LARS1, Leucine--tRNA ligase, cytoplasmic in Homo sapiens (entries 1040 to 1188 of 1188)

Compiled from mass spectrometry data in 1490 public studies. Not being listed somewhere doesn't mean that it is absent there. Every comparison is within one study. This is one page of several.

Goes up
stage T1 grade 2-3 vs stage Ta grade 1 tumours [urothelial bladder cancer tissue from patients]: 3.7× (n=6)
stage T2-T3 grade 3 vs stage Ta grade 1 tumours [urothelial bladder cancer tissue from patients]: 4.4× (n=6)
etoposide-resistant WERI-ETOR vs parental WERI-RB1 [human WERI-RB1 retinoblastoma cells]: 1.7× (n=5)

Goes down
22Rv1 prostate cancer cells vs benign RWPE-1 cells, both in MEM [human 22Rv1 prostate cancer cells vs human RWPE-1 benign prostate epithelial cells]: 1.7× (n=3)
dBET6-resistant vs parental [human A1847 ovarian cancer cells]: 1.8× (n=4)
SARS-CoV-2 infection vs mock [primary human brain astrocytes cultured from healthy cortical tissue]: 1.3× (n=3)
HIV-1 and SARS-CoV-2 co-infection vs mock [primary human brain astrocytes cultured from healthy cortical tissue]: 1.4× (n=3)
24 h after induction vs uninduced, both DMSO vehicle [chromatin fraction of human BLaER1 cells]: 1.5× (n=3)
ARDS vs healthy control [sorted CD14++CD16- classical blood monocytes of adults]: 2.9× (n=4)
day 25 vs day 0 of differentiation [human cerebral organoids derived from stem cells]: 1.4× (n=4)
day 43 vs day 0 of differentiation [human cerebral organoids derived from stem cells]: 1.4× (n=4)
day 70 vs day 0 of differentiation [human cerebral organoids derived from stem cells]: 1.4× (n=4)
day 120 vs day 0 of differentiation [human cerebral organoids derived from stem cells]: 1.4× (n=4)
cortical organoids (IDMA medium) vs undifferentiated iPSCs [10-week cortical organoids differentiated from human induced pluripotent stem cells vs human induced pluripotent stem cells (UCLiOO017-A-1 line)]: 2× (n=3)
cortical organoids (BrainPhys medium) vs undifferentiated iPSCs [10-week cortical organoids differentiated from human induced pluripotent stem cells vs human induced pluripotent stem cells (UCLiOO017-A-1 line)]: 2.3× (n=3)
90 days of differentiation vs undifferentiated stem cells [human neocortex-derived neuroepithelial stem cell cultures]: 1.7× (n=3)
embryoid bodies vs iPSCs [embryoid bodies differentiated from human hi12 iPSCs vs human hi12 induced pluripotent stem cells]: 1.4× (n=3)
CSC-enriched spheroids in serum-free 3D culture vs adherent parental cells in serum-containing medium [human HCT116 colorectal cancer cells]: 1.7× (n=3)
chronic heat stress 39 °C for 4 days vs 37 °C, wild type [human HEK293T cells]: 1.7× (n=3)
chronic heat stress 39 °C for 4 days vs 37 °C, Hsp90α knockout [human HEK293T cells]: 1.6× (n=3)
day 12 of hepatogenic differentiation vs day 0 undifferentiated [human induced pluripotent stem cells undergoing hepatogenic differentiation]: 3.9× (n=4)
day 12 of HC3X differentiation vs day 0 undifferentiated [human induced pluripotent stem cells undergoing hepatogenic differentiation]: 4.6× (n=4)
day 20 of HC3X differentiation vs day 0 undifferentiated [human induced pluripotent stem cells undergoing hepatogenic differentiation]: 4.9× (n=4)
HNF4A SUMO consensus motif mutant (K365R, D367A) vs wild type, at day 9 [hepatic progenitor cells (day 9 of differentiation) derived from human embryonic stem cells]: 1.9× (n=4)
LYN knockout vs wild type [secreted proteins in serum-free conditioned medium of human HS-5 bone marrow stromal cells]: quantified only in LYN WT (n=3)
induced hepatocytes vs iPSCs, both control [induced hepatocytes differentiated from human iPSCs in culture vs human induced pluripotent stem cells]: 2.1× (n=5)
Ngn2-induced neurons (18 days) vs hiPSCs [human hiPSC-derived Ngn2-induced neurons vs human hiPSCs]: 2.5× (n=2)
day 2 vs day 0 of neuronal differentiation [H9 human embryonic stem cells differentiating into induced neurons by NGN2 induction]: 1.3× (n=2)
day 4 vs day 0 of neuronal differentiation [H9 human embryonic stem cells differentiating into induced neurons by NGN2 induction]: 1.6× (n=2)
day 6 vs day 0 of neuronal differentiation [H9 human embryonic stem cells differentiating into induced neurons by NGN2 induction]: 1.8× (n=2)
day 8 vs day 0 of neuronal differentiation [H9 human embryonic stem cells differentiating into induced neurons by NGN2 induction]: 1.9× (n=2); this study has 2 more such comparisons
9 days of differentiation vs undifferentiated iPSCs [human iPSC-derived NGN2-induced glial-free excitatory neurons (igNeurons) differentiated from iPSCs]: 1.7× (n=3)
day 40 neurons vs undifferentiated iPSCs [human iPSC-derived NGN2-induced glial-free excitatory neurons (igNeurons) differentiated from iPSCs]: 1.7× (n=3)
day 17 of differentiation vs day 0 [human induced pluripotent stem cells differentiated into keratinocytes in culture]: 2.6× (n=5)
day 7 of neuronal differentiation vs undifferentiated iPSCs [human KOLF2.1J iPSCs differentiated into neurons in culture]: 1.6× (n=5)
day 10 of neuronal differentiation vs undifferentiated iPSCs [human KOLF2.1J iPSCs differentiated into neurons in culture]: 1.8× (n=5)
day 14 of neuronal differentiation vs undifferentiated iPSCs [human KOLF2.1J iPSCs differentiated into neurons in culture]: 1.8× (n=5)
day 21 of neuronal differentiation vs undifferentiated iPSCs [human KOLF2.1J iPSCs differentiated into neurons in culture]: 1.7× (n=5)
day 28 of neuronal differentiation vs undifferentiated iPSCs [human KOLF2.1J iPSCs differentiated into neurons in culture]: 1.5× (n=5)
day 7 of differentiation vs day 0 iPSCs [human Ff-I01 iPSCs differentiated into hepatocyte-like cells in 2D culture]: 1.9× (n=3)
day 9 of differentiation vs day 0 iPSCs [human Ff-I01 iPSCs differentiated into hepatocyte-like cells in 2D culture]: 2× (n=3)
day 11 of differentiation vs day 0 iPSCs [human Ff-I01 iPSCs differentiated into hepatocyte-like cells in 2D culture]: 2.3× (n=3)
day 13 of differentiation vs day 0 iPSCs [human Ff-I01 iPSCs differentiated into hepatocyte-like cells in 2D culture]: 3.9× (n=3); this study has 2 more such comparisons
day 15 of differentiation vs day 0, wild type [human LUHMES cells differentiated towards neurons in culture]: 1.5× (n=3)
CL1-5 cell line vs CL1-0 cell line [membrane proteins from human lung adenocarcinoma cell lines]: 2.7× (n=3)
formalin-fixed paraffin-embedded vs fresh frozen preservation [WHO grade I meningioma tumour tissue from patients]: 3× (n=8)
wild-type COX4I1 cDNA vs empty vector [mitochondria isolated from COX4I1-knockout human MOLM-13 leukemia cells]: 1.5× (n=3)
neural progenitor cells vs pluripotent stem cells [neural progenitor cells differentiated from human induced pluripotent stem cells vs human induced pluripotent stem cells]: 2.6× (n=6)
day 21 neural stem cells vs day 0 iPSCs [3D neural stem cell spheroids derived from human SBAD2 iPSCs by neural induction vs human SBAD2 induced pluripotent stem cells]: 1.5× (n=5)
day 120 vs day 40 in hSYN1::dTomato+ neurons [hSYN1::dTomato-positive cells FACS-sorted from telencephalic organoids grown from human H9 dual reporter stem cells]: 1.4× (n=3)
pancreatoblastoma vs normal [formalin-fixed paraffin-embedded pancreas tissue from people]: 1.7× (n=9)
pancreatic ductal adenocarcinoma vs normal [formalin-fixed paraffin-embedded pancreas tissue from people]: 2.3× (n=9)
500 nM brequinar (7 days) vs DMSO [human PaTu-8902 pancreatic cancer cells]: 1.4× (n=3)
differentiated vs undifferentiated, wild type [human SH-SY5Y neuroblastoma cells]: 1.6× (n=3)
8 days vs 0 min of differentiation [human pluripotent stem cells differentiating into cerebral organoids]: 1.3× (n=4)
PMA-differentiated M0 macrophages vs undifferentiated THP-1 monocytes [PMA-differentiated human THP-1 macrophages vs human THP-1 cells]: 1.5× (n=3)
doxycycline withdrawal for 7 days vs doxycycline maintained for 7 days [human TREx-293 cells with conditional Ku70 knockout (endogenous Ku70 knocked out, Ku70-HA expressed under doxycycline control)]: 2× (n=3)
H2O2 (20 min) vs untreated [chromatin fraction of human U2OS cells]: 1.5× (n=4)

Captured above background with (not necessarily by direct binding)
LncPTEN1 RNA pull-down vs control pull-down [RNA pull-downs from human A549 lung cancer cell lysates]: 2.9× (n=3)
p62 pull-down vs IgG control, untreated cells [anti-p62 immunoprecipitates from human A549 cells vs IgG control immunoprecipitates from human A549 cells]: 5.8× (n=4)
IL-23alpha co-IP vs empty vector, both UV-irradiated [co-immunoprecipitates from transfected human cells]: 2.3× (n=3)
Sid bait pull-down vs resin without bait, untreated cells [Sid-bait resin pull-downs from human cultured cells]: 7.2× (n=3)
Sid bait pull-down vs resin without bait, monensin-treated cells [Sid-bait resin pull-downs from human cultured cells]: 14× (n=3)
ATP5A pull-down vs mitochondrial-targeted control, empty vector, DMSO [streptavidin pull-downs of mitochondrial fractions from human cultured cells expressing TurboID (BF) fusions]: 2.2× (n=3)
ADAR1 p150 EAA mutant bait vs GFP control bait, no interferon [tagged-bait pull-downs from human Flp-In T-REx 293 cells]: 2.5× (n=3)
RNA1.2 sense probe vs antisense probe [lncRNA RAP-MS pull-downs from human foreskin fibroblasts lytically infected with HCMV Toledo]: quantified only in RNA1.2 sense (n=2)
anti-Protrudin immunoprecipitation vs no-antibody control [immunoprecipitates from DSP-crosslinked human HCT116 cells]: 2.2× (n=3)
DDX5 IP vs IgG IP, SINV-infected [anti-DDX5 immunoprecipitates from human HCT116 cells]: quantified only in SINV DDX5 (n=3)
wild-type Sec61b pull-down with ER stress-inducing drug vs control pull-down [Sec61b pull-downs from human HEK293 cells]: 3.1× (n=2)
wild-type FUBI-eS30-StHA pull-down vs HASt-GFP pull-down [StrepTactin pull-downs from human HEK293 Flp-In T-REx cells]: quantified only in FUBI-eS30 WT (n=3)
G73,74A FUBI-eS30-StHA pull-down vs HASt-GFP pull-down [StrepTactin pull-downs from human HEK293 Flp-In T-REx cells]: quantified only in G73,74A mutant (n=3)
G74V FUBI-eS30-StHA pull-down vs HASt-GFP pull-down [StrepTactin pull-downs from human HEK293 Flp-In T-REx cells]: quantified only in G74V mutant (n=3)
GFP-FIP200 pull-down vs GFP alone, complete medium [GFP-Trap pull-downs from doxycycline-induced human Flp-In T-REx 293 cells]: 3.9× (n=3)
GFP-FIP200 pull-down vs GFP alone, EBSS starvation for 2 h [GFP-Trap pull-downs from doxycycline-induced human Flp-In T-REx 293 cells]: 2.7× (n=3)
HA-CCDC127 pull-down vs mock, both in FAM136A knockout cells [anti-HA immunoprecipitates from human HEK293 Flp-In T-REx FAM136A knockout cells grown on glucose]: 2.6× (n=4)
anti-FLAG pull-down of 3xFLAG-RIPK2 vs IgG control pull-down [immunoprecipitates from RIPK2-knockout human HEK293T cells transfected with RIPK2 constructs]: 4.3× (n=4)
anti-FLAG pull-down of cytoplasmic (NES) 3xFLAG-RIPK2 vs IgG control pull-down [immunoprecipitates from RIPK2-knockout human HEK293T cells transfected with RIPK2 constructs]: 3.7× (n=4)
Ap3A photoaffinity probe with UV vs without UV [streptavidin pull-downs from human HEK293T cell lysate]: 11× (n=3)
APEX2-SEC12 vs APEX2 alone, in parental cells [human 293T cells expressing APEX2 alone or APEX2-tagged ER exit site components]: 5.1× (n=4)
APEX2-SEC13 vs APEX2 alone, in parental cells [human 293T cells expressing APEX2 alone or APEX2-tagged ER exit site components]: 5.3× (n=4)
APEX2-SEC23B vs APEX2 alone, in parental cells [human 293T cells expressing APEX2 alone or APEX2-tagged ER exit site components]: 4.1× (n=4)
APEX2-SEC24A vs APEX2 alone, in parental cells [human 293T cells expressing APEX2 alone or APEX2-tagged ER exit site components]: 5.2× (n=4); this study has 8 more such comparisons
FAM134C homodimer pull-down vs Venus fragments alone [anti-GFP pull-downs from human HEK293T cells transiently expressing split-Venus fragments]: 3.5× (n=3)
anti-GFP vs anti-IgG pull-down, cells expressing GFP [immunoprecipitates from human HEK293T cells]: 6.5× (n=3)
anti-GFP vs anti-IgG pull-down, cells expressing GFP-SPP [immunoprecipitates from human HEK293T cells]: 5.8× (n=3)
anti-GFP vs anti-IgG pull-down, cells expressing mRFP-Q74 and GFP [immunoprecipitates from human HEK293T cells]: quantified only in anti-GFP, Q74+GFP (n=3)
anti-GFP vs anti-IgG pull-down, cells expressing mRFP-Q74 and GFP-SPP [immunoprecipitates from human HEK293T cells]: quantified only in anti-GFP, Q74+SPP (n=3)
AIFM1-HA pull-down vs mock [anti-HA pull-downs from human HEK293T AIFM1 knockout cells]: quantified only in AIFM1-HA (n=4)
AKAP2 pull-down vs empty vector pull-down [Strep-Tactin pull-downs from human HEK293T cells]: 3.4× (n=3)
MCP-HSF1-VIRF2 pull-down vs unfused MCP pull-down [anti-FLAG pull-downs from human HEK293T cells expressing dCas9 and a CXCR4-targeting gRNA]: 3.2× (n=4)
MCP-VIRF2-HSF1 pull-down vs unfused MCP pull-down [anti-FLAG pull-downs from human HEK293T cells expressing dCas9 and a CXCR4-targeting gRNA]: 3.3× (n=4)
MCP-MLLx3-HSF1 pull-down vs unfused MCP pull-down [anti-FLAG pull-downs from human HEK293T cells expressing dCas9 and a CXCR4-targeting gRNA]: 4× (n=4)
MCP-HSF1-BEL1 pull-down vs unfused MCP pull-down [anti-FLAG pull-downs from human HEK293T cells expressing dCas9 and a CXCR4-targeting gRNA]: 4.7× (n=4); this study has 4 more such comparisons
BBS6-GFP pull-down vs GFP alone [anti-GFP pull-downs from human HEK293T cells transfected with GFP constructs]: 3.9× (n=4)
anti-HIC1 pull-down vs IgG control pull-down at 24 h [induced regulatory T cells differentiated in culture from human umbilical cord blood CD4+ T cells]: quantified only in HIC1 24 h (n=9)
anti-BOLL pull-down vs IgG control pull-down [immunoprecipitates from oocyte-like cells differentiated from human H9 embryonic stem cells with BMP4 and BOLL overexpression]: 14× (n=2)
endocytosed biotinylated capture vs control capture, hypoxia [streptavidin pull-downs from patient-derived glioblastoma culture U3047MG]: 3.3× (n=3)
surface-biotinylated capture vs control capture, hypoxia [streptavidin pull-downs from patient-derived glioblastoma culture U3017MG]: 5.2× (n=3)
endocytosed biotinylated capture vs control capture, hypoxia [streptavidin pull-downs from patient-derived glioblastoma culture U3017MG]: 4.8× (n=3)
mouse anti-ITM2B pull-down vs mouse IgG control [anti-ITM2B immunoprecipitates from post-mortem human retina]: 33× (n=3, technical repeats)
TRF2 ChIP vs IgG ChIP [anti-telomere-factor ChIP pull-downs of crosslinked chromatin from human U2OS cells]: 85× (n=4)
ZBTB48 ChIP vs IgG ChIP [anti-telomere-factor ChIP pull-downs of crosslinked chromatin from human U2OS cells]: 3.6× (n=4)
TRF2 ChIP vs IgG ChIP [anti-TRF2 ChIP from crosslinked human U2OS cells vs anti-IgG ChIP from crosslinked human U2OS cells]: 100× (n=4)
surface-biotinylated capture vs control capture, normoxia [streptavidin pull-downs from human U87MG glioma cells]: 4.1× (n=3)
surface-biotinylated capture vs control capture, hypoxia [streptavidin pull-downs from human U87MG glioma cells]: 9.3× (n=3)
endocytosed biotinylated capture vs control capture, hypoxia [streptavidin pull-downs from human U87MG glioma cells]: 5× (n=3)

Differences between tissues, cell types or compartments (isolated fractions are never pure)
embryonal carcinoma cells vs foreskin fibroblasts [Homo sapiens]: 1.8× higher (n=3)
immune-enriched vs tumor-enriched cellular neighborhood [archival FFPE triple-negative breast cancer tissue, laser-microdissected cellular neighborhoods]: 2× lower (n=4)
nucleus vs cytosol, resting cells [Homo sapiens CD4+ T cells]: 3.5× lower (n=3)
membrane/organelle fraction vs cytosol, resting cells [Homo sapiens CD4+ T cells]: 3.3× lower (n=3)
nucleus vs cytoplasm in mock-infected cells [Homo sapiens cultured cells]: 1.8× lower (n=4)
exomeres vs extracellular vesicle pellet, 2D culture [conditioned medium of human DiFi colorectal cancer cells]: 3.7× lower (n=3)
supermeres vs extracellular vesicle pellet, 2D culture [conditioned medium of human DiFi colorectal cancer cells]: quantified only in EV pellet 2D (n=3)
exomeres vs extracellular vesicle pellet, 3D culture [conditioned medium of human DiFi colorectal cancer cells]: 21× lower (n=3)
supermeres vs extracellular vesicle pellet, 3D culture [conditioned medium of human DiFi colorectal cancer cells]: quantified only in EV pellet 3D (n=3)
embryonic stem cells vs foreskin fibroblasts [Homo sapiens]: 2× higher (n=3)
epithelium overlying fibroblastic foci vs IPF alveoli [laser-capture microdissected formalin-fixed lung tissue from humans]: 1.6× higher (n=11)
fibroblasts vs embryonic stem cells [Homo sapiens]: 2× lower (n=3)
fibroblastic foci vs IPF alveoli [laser-capture microdissected formalin-fixed lung tissue from humans]: 1.7× higher (n=12)
fibroblasts vs iPSCs [Homo sapiens]: 1.4× lower (n=3)
foreskin fibroblasts vs H9 embryonic stem cells [Homo sapiens]: 1.6× lower (n=3)
foreskin fibroblasts vs HS980 embryonic stem cells [Homo sapiens]: 1.5× lower (n=3)
nuclear vs cytoplasmic fraction, mock-infected [Homo sapiens foreskin fibroblasts]: 2.3× lower (n=3)
plasma membrane vs crude membrane in hCMEC/D3 cells [Homo sapiens hCMEC/D3 cells]: 1.8× lower (n=3)
HCT116 vs HCT15 cells, both with BSA vehicle [Homo sapiens]: 1.9× higher (n=6)
nuclear fraction vs cytoplasmic fraction [Homo sapiens HEK293F cells]: 3.2× lower (n=4)
microsomes vs cell lysate [human HEK293T cells expressing cleavable epitope-tagged SEC61b]: 1.5× higher (n=3)
hepatic stellate cells vs hepatocytes [Homo sapiens]: 3.4× lower (n=3)
HT-29 cells vs iPSCs [Homo sapiens]: 1.5× lower (n=3)
Huh-7 Lunet hepatoma cells vs HEK293 cells [Homo sapiens]: 4× lower (n=4)
liver sinusoidal endothelial cells vs hepatocytes [Homo sapiens]: 5.4× lower (n=3)
MCF-7 vs HEK293 cells [Homo sapiens]: 1.9× lower (n=3)
MoVes vs small EVs [extracellular vesicles from human MDA-MB-231 breast cancer cells]: 3.3× lower (n=3)
nucleus vs whole cell input [human neural stem cells]: 2.4× lower (n=4)
nucleus vs cytosol [human neural stem cells]: 3× lower (n=4)
stroma vs tumor epithelium [Homo sapiens]: 1.9× lower (n=15)
PC3 vs 22RV1 cells, both vehicle controls in full medium [Homo sapiens]: 3.1× higher (n=2)
SCC-25 cells vs HSC-6 cells [Homo sapiens]: 2.2× lower (n=3)
large extracellular vesicles vs cell lysate [human SW480 colorectal cancer cells]: 5.6× lower (n=3)
small membrane-bound remnants vs cell lysate [human SW480 colorectal cancer cells]: 5.7× higher (n=3)
small extracellular vesicles vs cell lysate [human SW620 colorectal cancer cells]: 23× lower (n=3)
large extracellular vesicles vs cell lysate [human SW620 colorectal cancer cells]: 3× lower (n=3)
small membrane-bound remnants vs cell lysate [human SW620 colorectal cancer cells]: 5× higher (n=3)
fibroblast-like synoviocytes vs mesenchymal stromal cells [Homo sapiens]: 1.9× lower (n=5)
extracellular vesicles vs whole cell lysate [Homo sapiens trophectoderm stem cells]: 1.5× lower (n=6)
white matter vs cortex in control brain [laser-microdissected formalin-fixed post-mortem human brain tissue]: 3.6× lower (n=3)

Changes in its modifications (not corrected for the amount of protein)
K654 acetylation (Q9P2J5): HDAC3 knockout with catalytically inactive HDAC3 vs wild type [human HAP1 cells]: 1.4× lower (n=3)
K699 ubiquitylation (diGly) (Q9P2J5): FT385 (USP30 inhibitor) vs no inhibitor, both with antimycin A/oligomycin A [human SH-SY5Y neuroblastoma cells]: 5.5× higher (n=2)
T721 phosphorylation (Q9P2J5): 10% serum (10 min) vs untreated [human cardiac myocytes (HCM) in culture]: 36× higher (n=4)